## Positive-mode metabolites of Corydalis yanhusuo son bulbs during bulb expansion

Corydalis yanhusuo bulbs are used in traditional Chinese medicine for their benzylisoquinoline alkaloids. Son bulbs arise from axillary buds on horizontal rhizomes; the larger ones are used as medicine and the smaller ones are kept as seed stock. Field-grown son bulbs were collected in early April, while still expanding, then freeze-dried, extracted in 70% methanol and profiled by targeted multiple-reaction monitoring. Many annotations are tentative library matches.

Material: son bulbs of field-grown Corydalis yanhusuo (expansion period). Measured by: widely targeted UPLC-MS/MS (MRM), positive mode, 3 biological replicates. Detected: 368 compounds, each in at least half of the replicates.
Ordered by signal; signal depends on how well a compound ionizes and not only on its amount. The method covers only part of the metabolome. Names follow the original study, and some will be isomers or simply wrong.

- Scoulerine (tentative)
- Isoleucine (tentative)
- Leucine (tentative)
- Dihydropalmatine
- 11-Hydroxyrankinidine
- Glaucine
- Pseudoprotopine
- Nantenine (tentative)
- Tetrahydropalmatine (tentative)
- Reticuline (tentative)
- Norisocorydine (tentative)
- Stepholidine (tentative)
- Erysotramidine (tentative)
- Valine
- Dihydrosanguinarine (tentative)
- Litseglutine B (tentative)
- Dehydrocorydaline
- Cryptopine (tentative)
- Nor-O-methylarmepavine (tentative)
- Dihydrochelerythrine
- Phenylalanine
- N-Methyllaurotetanine
- Huangjinjian
- Corypalmine (tentative)
- Boldine (tentative)
- Corydine (tentative)
- Choline
- Allocryptopine (tentative)
- Tyramine
- Izmirine
- Thaliporphine (tentative)
- Protopine
- LPC 18:1
- Stepharanine (tentative)
- Corydalmine (tentative)
- Yuanhunine
- N-Feruloyltyramine (tentative)
- Phenethylamine
- 7-Methoxysinomendine
- Hydroprotopine
- 4-Guanidinobutanal
- N-cis-Feruloyltyramine (tentative)
- Yanhusuine (tentative)
- Palmatine (tentative)
- LPE 18:2
- Dehydroyanhunine (tentative)
- Laurolitsine
- N-trans-Feruloyl-3'-O-methyldopamine (tentative)
- N-cis-Feruloyl-3'-O-methyldopamine (tentative)
- Norisoboldine
- N-Feruloyl-3-methoxytyramine (tentative)
- Amurensinine N-oxide A (tentative)
- 13-Methylpalmatrubine
- 5'-Methylthioadenosine
- Fortunine (tentative)
- Oxoassoanine N-oxide
- 3,5-Bis(3-methoxy-4-hydroxyphenyl)-2,3-dihydro-2(1H)-pyridinone
- Caffeoylagmatine
- Arginine
- Pipecolic acid
- Tyrosine
- Magnocurarine
- Grossamide
- Serotonin (tentative)
- Corytuberine
- Lyciumamide A
- O-Methylpallidine (tentative)
- N-(2-Hydroxy-4-methoxyphenyl)acetamide
- Stepharine
- Corydayanine (tentative)
- Stylopine (tentative)
- N-Hydroxytryptamine (tentative)
- Pterolactam
- Phenylethanolamine
- Proline
- Tetrahydrocorysamine (tentative)
- LPC 16:0
- Isoboldine (tentative)
- Canadine
- Rankinidine
- Benzamide
- 5-Aminolevulinic acid
- Sinomendine (tentative)
- 1-Methoxyindole-3-acetamide
- Lotusine
- Spermine
- Norcoclaurine-6-O-glucoside
- N-Methyltetrahydropalmatine
- LPC 18:2
- Bernumidine
- Chelidonine
- N-Methylcoclaurine
- Cycloxyisoschelhammericine (tentative)
- O-Methylbulbocapnine (tentative)
- Corydaline
- Amurensinine (tentative)
- Isocorydine (tentative)
- Glutamic acid
- Adenosine
- Histidinol
- Lirioferine (tentative)
- Cannabisin F
- LPC 18:3
- N-Methylcalycinine
- Glutamine
- Arginine methyl ester (tentative)
- Dehydrocorydalmine (tentative)
- Jatrorrhizine (tentative)
- 2-Aminoisobutyric acid
- Lysine
- Dehydroformouregine (tentative)
- 2-Phenylethanol
- N-Monomethylarginine (tentative)
- Amuronine (tentative)
- Crebanine (tentative)
- N-Feruloylputrescine
- 8,14-Dihydroflavinantine (tentative)
- Corybulbine (tentative)
- Methylcoclaurine
- Methyl 3-aminopropanoate
- Hexadecylsphingosine
- Protosinomenine
- Bulbocapnine
- Tetrahydroprotopapaverine (tentative)
- 4-Hydroxy-5-(2-oxo-1-pyrrolidinyl)benzoic acid
- Pantothenic acid
- Guanosine
- Dehassiline (tentative)
- Isocorybulbine (tentative)
- Corytenchirine
- Trigonelline
- Piperidine
- LPE 16:0
- Tetrahydroepiberberine
- Octadeca-11E,13E,15Z-trienoic acid
- 6-Deoxyfagomine
- Histidine
- Glucosamine
- 7-Formyldehydroglaucine
- Homomethionine
- 4-Nitrophenol
- Berberastine (tentative)
- 4-Hydroxysphinganine
- 6-Aminocaproic acid
- 3-Indoleacrylic acid
- Naphthisoxazol A
- Palmatrubine (tentative)
- Nicotinic acid adenine dinucleotide
- Phellodendrine (tentative)
- Methionine sulfoxide
- Norchelerythrine (tentative)
- Dehydronantenine (tentative)
- 3'-Hydroxy-N-methylcoclaurine
- Norarmepavine
- Higenamine
- 2,7-Dimethylcoclaurine (tentative)
- LPE 16:1
- 3-Amino-2-naphthoic acid
- Nicotinamide
- Tetrahydrocolumbamine
- N6-Acetyllysine
- Ornithine
- NG,NG-Dimethylarginine (tentative)
- Demethyleneberberine (tentative)
- N-Methylcanadine
- Armepavine (tentative)
- N',N''-Diferuloylspermidine
- LPE 18:3
- Dehydrodiscretamine (tentative)
- Denudatine
- Pyridoxine
- Plantainoside A
- LPC 16:1
- Codamine (tentative)
- 2'-Deoxyinosine 5'-monophosphate
- 3',6-Dihydroxy-4',7-dimethoxyl-N,N-dimethyltetrahydroisoquinoline (tentative)
- Putrescine
- LPE 18:1
- N-Benzylidenemethylamine
- Pyridoxine-5'-O-glucoside
- Dicentrine
- 4-Acetamidobutyric acid
- Nicotinic acid ribonucleoside
- N-Benzylformamide
- 5-Aminoimidazole ribonucleotide
- cis-Zeatin-7-N-glucoside
- S-Methylglutathione
- S-Methylcysteine
- AMP
- 8-Oxyberberine (tentative)
- Myricarborin
- Coclaurine
- GABA
- MG 18:2
- Dimethylglycine
- Threose
- Adenine
- Zarzissine
- Symmetric dimethylarginine (tentative)
- Succinyladenosine
- Homoarginine
- Vanillylamine
- Cadaverine
- MG 18:3
- Tetrahydropapaverine
- 1-Phenyl-7-(4-hydroxyphenyl)-4-ene-3-heptanone
- Papaverine
- Daphcalycic acid
- Sinapoylagmatine
- Dehydrophanostenine (tentative)
- Glycerophosphocholine
- Methionine
- Homoserine
- Muramine
- Argemonine
- Epiberberine
- Punicic acid
- 4-Guanidinobutyric acid
- Serine
- LPC 18:0
- Phthalic anhydride
- Synephrine
- PC 18:1_9:0;O
- p-Coumaroylputrescine
- N-(4'-O-glycosyl)-feruloyl agmatine
- Quercetin 3-O-(4''-O-glucosyl)rhamnoside (tentative)
- Isonicotinic acid
- Thymidine
- Sinomenine
- Longistylumphylline A
- Nicotinic acid
- LPC 17:2
- Decumbensine or Egenine (tentative)
- Threonine
- Quercetin 3-O-glucoside-7-O-rhamnoside (tentative)
- Agmatine
- Quercetin 3-O-neohesperidoside (tentative)
- N-Acetylputrescine
- Panthenol
- Ajmalicine or Tetrahydrosepentine or Yohimbine
- 2-(Dimethylamino)guanosine (tentative)
- Guanine
- Quercetin 7-O-rutinoside (tentative)
- Betaine
- dAMP
- N-Oleoylethanolamine
- N6-(2-Hydroxyethyl)adenosine (tentative)
- Candicine
- Oxoglaucine (tentative)
- Deoxyguanosine
- Quercetin 3-O-rutinoside-7-O-glucoside (tentative)
- Corycavidine
- 1,2-Methylenedioxy-3,10,11-trimethoxynoraporphine
- N-Acetylgalactosamine
- Asparagine
- 14-Hydroxy-N-oxide antofine
- N-Acetylglucosamine
- Magnoflorine
- p-Coumaroyltyramine
- Succinic anhydride
- Phosphocholine
- Lyciumamide C
- Acetylcholine
- Apoglaziovine
- Oxyepiberberine (tentative)
- LPE 17:1
- Feruloylspermidine
- Sesamin
- LPC 19:2
- LPC 15:1
- Cyclanoline (tentative)
- Homocitrulline
- Menaquinone 4
- Isofagaridine
- Isoleucyl-aspartate
- Glycyl-leucine (tentative)
- MG 18:1
- LPC 20:4
- 2'-O-Methyladenosine
- Proline betaine
- 9-O-Methylstecepharine
- O-Acetylserine
- Hypecorinine
- Kaempferol 3-O-rutinoside-7-O-glucoside
- LPC 20:2
- LPE 15:0
- 6-Methoxy-2-(2-phenylethyl)chromone
- Cimicifugamide
- 2-Amino-3-methoxybenzoic acid
- S-Adenosylhomocysteine
- Cheilanthifoline
- Bernumicine
- Methoxyindoleacetic acid
- Pyridoxal
- LPC 17:0
- 2-Amino-4-dihydroxyoctadecyl galactoside
- Glycyl-isoleucine (tentative)
- LPC 19:1
- N-Feruloylserotonin
- LPC 15:0
- Cephalezomine J
- N-Caffeoylputrescine
- Deoxyadenosine
- Riboflavin
- Cyclo(Ala-Gly)
- Valyl-leucine
- Cytidine (tentative)
- LPE 15:1
- MG 18:2;O-Hex
- Norcorydine
- Leucyl-leucine
- Aspartyl-phenylalanine
- LPC 16:2
- 7-Methylguanosine
- GMP
- Methylguanidine
- 2-Aminoadipic acid
- Taxilamine (tentative)
- LPC 14:0
- Hypoxanthine
- Dhurrin-6'-O-glucoside
- Norlotusine
- Diethanolamine
- Dihydroferuloylputrescine
- LPC 20:3
- Valyl-phenylalanine
- LPC 17:1
- 4-Methoxycinnamaldehyde
- MG 18:3 glucoside
- 4-Aminobenzoic acid
- LPC 20:1
- N',N'',N'''-p-Coumaroyl-cinnamoyl-caffeoyl spermidine
- N-Methyldendrobine
- NMN
- Methyl ferulate
- Leucyl-phenylalanine
- 6-Ethoxydihydrosanguinarine
- LPE 14:0
- Ethyl 9-hydroxy-10,12-octadecadienoic acid
- Stachydrine
- Apigenin 7-O-glucuronide (tentative)
- Biotin
- 4-Pyridoxic acid O-glucoside
- Cimicifugamide A
- Baicalin (tentative)
- 5-Hydroxymethylfurfural
- Spermidine
- MG 18:2 glucoside
- Hexadecyl ethanolamine
- Bicuculline (tentative)
- Lysine-butanoic acid
- L-Dopa
- LPE 18:0
- N-Feruloyltryptamine
- Methylsynephrine
- Apigenin 7-O-(6''-malonyl)glucoside
- Dihydrokaempferol 3-O-glucoside
- Linarin
- Isoquercitrin (tentative)
- Ehretioside B
- Dihydrozeatin
- Hyperoside (tentative)
- Sibiricine (tentative)
- Capnoidine (tentative)
- Tangeretin
- Quercitrin
- Nobiletin
- Oleamide

Scoulerine heads the list, followed by protoberberines such as dihydropalmatine and tetrahydropalmatine and aporphines such as glaucine and nantenine. Leucine and isoleucine report the same value, which suggests one unresolved signal.